Title: Proteins in abundant-protein-depleted blood plasma from children with bacterial or viral infections

Blood plasma was collected from children with bacterial or viral infections and passed through an antibody column meant to remove twelve of the most abundant plasma proteins, including albumin, immunoglobulins, fibrinogen, haptoglobin, transferrin and several apolipoproteins and protease inhibitors. The remaining proteins were digested with trypsin and measured by label-free mass spectrometry. Depletion lets less abundant proteins be seen, but it also distorts the natural order of abundance in plasma.

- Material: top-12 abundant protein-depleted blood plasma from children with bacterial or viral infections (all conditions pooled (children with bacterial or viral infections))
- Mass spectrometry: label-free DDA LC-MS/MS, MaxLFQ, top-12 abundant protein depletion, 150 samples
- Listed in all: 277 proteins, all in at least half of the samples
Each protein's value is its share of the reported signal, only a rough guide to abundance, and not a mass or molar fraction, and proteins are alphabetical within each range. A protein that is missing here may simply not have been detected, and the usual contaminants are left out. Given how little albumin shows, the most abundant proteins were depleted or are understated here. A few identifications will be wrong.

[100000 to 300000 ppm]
- Apolipoprotein A-I (APOA1)
- Alpha-1-antitrypsin (SERPINA1)

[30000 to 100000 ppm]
- Complement C3 (C3)
- Haptoglobin (HP)
- Hemopexin (HPX)
- Alpha-1-antichymotrypsin (SERPINA3)

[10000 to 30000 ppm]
- Alpha-1B-glycoprotein (A1BG)
- Alpha-2-HS-glycoprotein (AHSG)
- Albumin (ALB)
- Apolipoprotein A-IV (APOA4)
- Complement factor B (CFB)
- Ceruloplasmin (CP)
- Fibrinogen alpha chain (FGA)
- Fibrinogen beta chain (FGB)
- Fibrinogen gamma chain (FGG)
- Vitamin D-binding protein (GC)
- Kininogen-1 (KNG1)
- Alpha-1-acid glycoprotein 1 (ORM1)
- Antithrombin-III (SERPINC1)
- Plasma protease C1 inhibitor (SERPING1)
- Transthyretin (TTR)

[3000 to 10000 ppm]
- Alpha-2-macroglobulin (A2M)
- Angiotensinogen (AGT)
- Apolipoprotein A-II (APOA2)
- Apolipoprotein E (APOE)
- Zinc-alpha-2-glycoprotein (AZGP1)
- Complement C4-B (C4B)
- Complement component C6 (C6)
- Complement component C9 (C9)
- Clusterin (CLU)
- Prothrombin (F2)
- Hemoglobin subunit alpha (HBA1)
- Hemoglobin subunit beta (HBB)
- Histidine-rich glycoprotein (HRG)
- Inter-alpha-trypsin inhibitor heavy chain H1 (ITIH1)
- Inter-alpha-trypsin inhibitor heavy chain H2 (ITIH2)
- Inter-alpha-trypsin inhibitor heavy chain H3 (ITIH3)
- Inter-alpha-trypsin inhibitor heavy chain H4 (ITIH4)
- Leucine-rich alpha-2-glycoprotein (LRG1)
- Alpha-1-acid glycoprotein 2 (ORM2)
- Plasminogen (PLG)
- Serum amyloid A-1 protein (SAA1)
- Alpha-2-antiplasmin (SERPINF2)
- Serotransferrin (TF)
- Vitronectin (VTN)

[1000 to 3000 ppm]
- Afamin (AFM)
- Protein AMBP (AMBP)
- Serum amyloid P-component (APCS)
- Apolipoprotein C-I (APOC1)
- Apolipoprotein C-II (APOC2)
- Apolipoprotein C-III (APOC3)
- Beta-2-glycoprotein 1 (APOH)
- Complement C1r subcomponent (C1R)
- Complement C1s subcomponent (C1S)
- C4b-binding protein alpha chain (C4BPA)
- Complement component C7 (C7)
- Complement factor H (CFH)
- Complement factor I (CFI)
- C-reactive protein (CRP)
- Gelsolin (GSN)
- Plasma kallikrein (KLKB1)
- Galectin-3-binding protein (LGALS3BP)
- Lumican (LUM)
- Vitamin K-dependent protein S (PROS1)
- Corticosteroid-binding globulin (SERPINA6)
- Thyroxine-binding globulin (SERPINA7)
- Heparin cofactor 2 (SERPIND1)
- Pigment epithelium-derived factor (SERPINF1)

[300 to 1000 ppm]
- Apolipoprotein B-100 (APOB)
- Apolipoprotein D (APOD)
- Apolipoprotein L1 (APOL1)
- Apolipoprotein M (APOM)
- Complement C2 (C2)
- Complement C5 (C5)
- Complement component C8 alpha chain (C8A)
- Complement component C8 beta chain (C8B)
- Complement component C8 gamma chain (C8G)
- Tetranectin (CLEC3B)
- Carboxypeptidase N catalytic chain (CPN1)
- Carboxypeptidase N subunit 2 (CPN2)
- Coagulation factor X (F10)
- Ficolin-3 (FCN3)
- Fibronectin (FN1)
- Glutathione peroxidase 3 (GPX3)
- Factor VII-activating protease (HABP2)
- Hemoglobin subunit gamma-1 (HBG1)
- Insulin-like growth factor-binding protein complex acid labile subunit (IGFALS)
- Immunoglobulin heavy constant gamma 1 (IGHG1)
- Lipopolysaccharide-binding protein (LBP)
- Noelin (OLFM1)
- N-acetylmuramoyl-L-alanine amidase (PGLYRP2)
- Serum paraoxonase/arylesterase 1 (PON1)
- Platelet basic protein (PPBP)
- Retinol-binding protein 4 (RBP4)
- Serum amyloid A-4 protein (SAA4)
- Kallistatin (SERPINA4)
- Sex hormone-binding globulin (SHBG)

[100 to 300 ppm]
- Actin, cytoplasmic 1 (ACTB/ACTG1)
- Apolipoprotein F (APOF)
- Attractin (ATRN)
- Beta-2-microglobulin (B2M)
- Cholinesterase (BCHE)
- Biotinidase (BTD)
- Complement C1q subcomponent subunit B (C1QB)
- Complement C1q subcomponent subunit C (C1QC)
- Complement C1r subcomponent-like protein (C1RL)
- Carbonic anhydrase 1 (CA1)
- Monocyte differentiation antigen CD14 (CD14)
- Cadherin-5 (CDH5)
- Complement factor H-related protein 1 (CFHR1)
- Carboxypeptidase B2 (CPB2)
- Extracellular matrix protein 1 (ECM1)
- Coagulation factor XII (F12)
- Coagulation factor V (F5)
- Coagulation factor IX (F9)
- Fibulin-1 (FBLN1)
- Ficolin-2 (FCN2)
- Fetuin-B (FETUB)
- Phosphatidylinositol-glycan-specific phospholipase D (GPLD1)
- Haptoglobin-related protein (HPR)
- Immunoglobulin heavy constant mu (IGHM)
- Immunoglobulin kappa constant (IGKC)
- Immunoglobulin lambda constant 2 (IGLC2/IGLC3)
- Phosphatidylcholine-sterol acyltransferase (LCAT)
- Mannan-binding lectin serine protease 1 (MASP1)
- Hepatocyte growth factor-like protein (MST1/MST1L)
- Peptidase inhibitor 16 (PI16)
- Peroxiredoxin-2 (PRDX2)
- Proteoglycan 4 (PRG4)
- Vitamin K-dependent protein C (PROC)
- Protein S100-A9 (S100A9)
- Serum amyloid A-2 protein (SAA2)
- Protein Z-dependent protease inhibitor (SERPINA10)
- Tenascin-X (TNXB)
- Vasorin (VASN)
- Vascular cell adhesion protein 1 (VCAM1)

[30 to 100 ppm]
- Adiponectin (ADIPOQ)
- Apolipoprotein C-IV (APOC4)
- Complement C1q subcomponent subunit A (C1QA)
- Complement C4-A (C4A)
- Complement factor D (CFD)
- Neural cell adhesion molecule L1-like protein (CHL1)
- Coagulation factor XI (F11)
- Fibrinogen-like protein 1 (FGL1)
- Gamma-glutamyl hydrolase (GGH)
- Platelet glycoprotein Ib alpha chain (GP1BA)
- Hemoglobin subunit delta (HBD)
- Hepatocyte growth factor activator serine protease (HGFAC)
- Insulin-like growth factor-binding protein 3 (IGFBP3)
- Immunoglobulin heavy constant alpha 1 (IGHA1)
- Plastin-2 (LCP1)
- Leukocyte immunoglobulin-like receptor subfamily A member 3 (LILRA3)
- Lysozyme C (LYZ)
- Mannan-binding lectin serine protease 2 (MASP2)
- Mannose-binding protein C (MBL2)
- Neural cell adhesion molecule 1 (NCAM1)
- Neuropilin-1 (NRP1)
- Phospholipid transfer protein (PLTP)
- Vitamin K-dependent protein Z (PROZ)
- Sulfhydryl oxidase 1 (QSOX1)
- Protein S100-A8 (S100A8)
- Selenoprotein P (SELENOP)
- Plasma serine protease inhibitor (SERPINA5)
- Transforming growth factor-beta-induced protein ig-h3 (TGFBI)
- Tenascin (TNC)
- Ubiquitin-ribosomal protein eL40 fusion protein (UBA52/RPS27A/UBB/…)
- von Willebrand factor (VWF)

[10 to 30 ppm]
- CD166 antigen (ALCAM)
- Fructose-bisphosphate aldolase A (ALDOA)
- Aminopeptidase N (ANPEP)
- Adipocyte plasma membrane-associated protein (APMAP)
- Flavin reductase (NADPH) (BLVRB)
- ADP-ribosyl cyclase/cyclic ADP-ribose hydrolase 2 (BST1)
- Carbonic anhydrase 2 (CA2)
- Catalase (CAT)
- Cadherin-13 (CDH13)
- Complement factor H-related protein 3 (CFHR3)
- Cofilin-1 (CFL1)
- Beta-Ala-His dipeptidase (CNDP1)
- Collagen alpha-3(VI) chain (COL6A3)
- Cartilage oligomeric matrix protein (COMP)
- Macrophage colony-stimulating factor 1 receptor (CSF1R)
- Cystatin-C (CST3)
- EGF-containing fibulin-like extracellular matrix protein 1 (EFEMP1)
- Alpha-enolase (ENO1)
- Autotaxin (ENPP2)
- Coagulation factor VII (F7)
- Glyceraldehyde-3-phosphate dehydrogenase (GAPDH)
- HLA class I histocompatibility antigen, A alpha chain (HLA-A)
- Endoplasmic reticulum chaperone BiP (HSPA5)
- Basement membrane-specific heparan sulfate proteoglycan core protein (HSPG2)
- Intercellular adhesion molecule 1 (ICAM1)
- Immunoglobulin heavy constant gamma 2 (IGHG2)
- Immunoglobulin kappa variable 3-20 (IGKV3-20/IGKV3D-20)
- Immunoglobulin lambda-like polypeptide 5 (IGLL5/IGLC1)
- Interleukin-1 receptor accessory protein (IL1RAP)
- Mannosyl-oligosaccharide 1,2-alpha-mannosidase IA (MAN1A1)
- Cell surface glycoprotein MUC18 (MCAM)
- Osteomodulin (OMD)
- Prenylcysteine oxidase 1 (PCYOX1)
- Profilin-1 (PFN1)
- Plexin domain-containing protein 2 (PLXDC2)
- Periostin (POSTN)
- Peptidyl-prolyl cis-trans isomerase A (PPIA)
- Prostaglandin-H2 D-isomerase (PTGDS)
- Receptor-type tyrosine-protein phosphatase gamma (PTPRG)
- Poliovirus receptor (PVR)
- Extracellular superoxide dismutase [Cu-Zn] (SOD3)
- SPARC (SPARC)
- SPARC-like protein 1 (SPARCL1)
- Osteopontin (SPP1)
- Secreted phosphoprotein 24 (SPP2)
- Protein TASOR 2 (TASOR2)
- Thrombospondin-1 (THBS1)
- Tropomyosin alpha-4 chain (TPM4)
- Pantetheinase (VNN1)
- 14-3-3 protein zeta/delta (YWHAZ)

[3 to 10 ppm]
- Target of Nesh-SH3 (ABI3BP)
- Complement component C1q receptor (CD93)
- Contactin-1 (CNTN1)
- Collagen alpha-1(XVIII) chain (COL18A1)
- Collagen alpha-1(VI) chain (COL6A1)
- Cysteine-rich secretory protein 3 (CRISP3/CRISP2)
- Cartilage acidic protein 1 (CRTAC1)
- Di-N-acetylchitobiase (CTBS)
- Cathepsin D (CTSD)
- Dopamine beta-hydroxylase (DBH)
- Dipeptidase 2 (DPEP2)
- Dipeptidyl peptidase 4 (DPP4)
- Desmoglein-2 (DSG2)
- Coagulation factor XIII B chain (F13B)
- Low affinity immunoglobulin gamma Fc region receptor III-A (FCGR3A)
- Golgi membrane protein 1 (GOLM1)
- Histone H4 (H4C1)
- Endoplasmin (HSP90B1)
- Heat shock cognate 71 kDa protein (HSPA8)
- Hypoxia up-regulated protein 1 (HYOU1)
- Immunoglobulin kappa variable 4-1 (IGKV4-1)
- Interleukin-6 receptor subunit beta (IL6ST)
- Integrin beta-1 (ITGB1)
- Immunoglobulin J chain (JCHAIN)
- Neutrophil gelatinase-associated lipocalin (LCN2)
- L-lactate dehydrogenase A chain (LDHA)
- L-lactate dehydrogenase B chain (LDHB)
- Moesin (MSN)
- Myosin light polypeptide 6 (MYL6)
- Nidogen-1 (NID1)
- Nucleobindin-1 (NUCB1)
- Out at first protein homolog (OAF)
- Mimecan (OGN)
- Protein disulfide-isomerase (P4HB)
- Proprotein convertase subtilisin/kexin type 9 (PCSK9)
- Protein disulfide-isomerase A3 (PDIA3)
- Phosphoglycerate kinase 1 (PGK1)
- Pyruvate kinase PKM (PKM)
- Peroxiredoxin-6 (PRDX6)
- Endothelial protein C receptor (PROCR)
- Retinoic acid receptor responder protein 2 (RARRES2)
- Roundabout homolog 4 (ROBO4)
- Amino acid transporter heavy chain SLC3A2 (SLC3A2)
- Transgelin-2 (TAGLN2)
- Transferrin receptor protein 1 (TFRC)
- Thrombospondin-4 (THBS4)
- Thymosin beta-4 (TMSB4X)
- Triosephosphate isomerase (TPI1)
- Thioredoxin (TXN)
- Vinculin (VCL)
- 14-3-3 protein epsilon (YWHAE)

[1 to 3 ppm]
- Angiopoietin-related protein 3 (ANGPTL3)
- Calreticulin (CALR)
- Cholesteryl ester transfer protein (CETP)
- Lactotransferrin (LTF)
- Multiple inositol polyphosphate phosphatase 1 (MINPP1)
- Talin-1 (TLN1)
- Tubulin alpha-1C chain (TUBA1C/TUBA1B/TUBA1A/…)

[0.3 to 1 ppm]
- Complement C1q tumor necrosis factor-related protein 3 (C1QTNF3)
- Myosin-9 (MYH9)

Several proteins targeted by the depletion column, notably alpha-1-antitrypsin, apolipoprotein A-I and haptoglobin, still rank near the top, so depletion was incomplete and their positions should not be read as native plasma levels. Values are each protein's share of the total measured intensity, not absolute concentrations. Acute-phase proteins such as alpha-1-antichymotrypsin, serum amyloid A-1, leucine-rich alpha-2-glycoprotein and C-reactive protein are readily detected, consistent with children sampled during infection. Hemoglobin chains are also present, which usually reflects some red cell lysis during sample handling.